== Bovine corpus luteum on days 3–4 versus days 1–2 of the estrous cycle ==

Corpora lutea from slaughtered German Fleckvieh dairy cows were staged by macroscopic inspection. Both stages fall in the first days after ovulation, when the gland is forming from follicle cells and its blood supply is growing. Whole-tissue extracts were compared by label-free mass spectrometry.

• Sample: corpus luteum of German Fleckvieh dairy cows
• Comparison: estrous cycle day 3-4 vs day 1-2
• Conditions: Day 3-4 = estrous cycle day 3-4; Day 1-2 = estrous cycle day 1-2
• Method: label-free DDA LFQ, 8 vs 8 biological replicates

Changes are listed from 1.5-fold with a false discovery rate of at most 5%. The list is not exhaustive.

Of 1742 proteins compared, 7 were higher and 13 lower in “Day 3-4” than in “Day 1-2”.

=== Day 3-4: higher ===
Symbol	Protein name	Fold	Same direction in
RPL6	Large ribosomal subunit protein eL6	2.4×	8/8
GSTO1	Glutathione S-transferase omega	2.1×	7/7
RPL18A	Large ribosomal subunit protein eL20	1.8×	8/8
RPL4	Large ribosomal subunit protein uL4	1.8×	8/8
RPS9	Small ribosomal subunit protein uS4	1.8×	8/8
RPL18	Large ribosomal subunit protein eL18	1.7×	8/8
ITPK1	Inositol-tetrakisphosphate 1-kinase	1.6×	8/8

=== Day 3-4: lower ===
Gene	Protein name	Fold	Same direction in
COL12A1	Collagen type XII alpha 1 chain	3.1×	6/6
SLC25A12	SLC25A12 protein	2.8×	7/7
CPT2	Carnitine O-palmitoyltransferase 2, mitochondrial	2.7×	3/3
ASPH	Aspartyl/asparaginyl beta-hydroxylase	2.1×	6/6
ILF3	Interleukin enhancer binding factor 3	2.1×	8/8
VDAC3	Non-selective voltage-gated ion channel VDAC3	2.1×	5/5
ANXA1	Annexin A1	2.1×	8/8
SCCPDH	Saccharopine dehydrogenase-like oxidoreductase	2×	5/5
DHX9	ATP-dependent RNA helicase A	2×	8/8
APMAP	Adipocyte plasma membrane-associated protein	2×	8/8
NPC1	NPC intracellular cholesterol transporter 1	1.8×	6/6
MATR3	Matrin 3	1.6×	8/8
SF3B2	Splicing factor 3b subunit 2	1.5×	7/7

Several large-subunit ribosomal proteins and one small-subunit protein are higher on days 3–4, in line with rapid growth of the young gland. Few proteins differ between these adjacent early stages.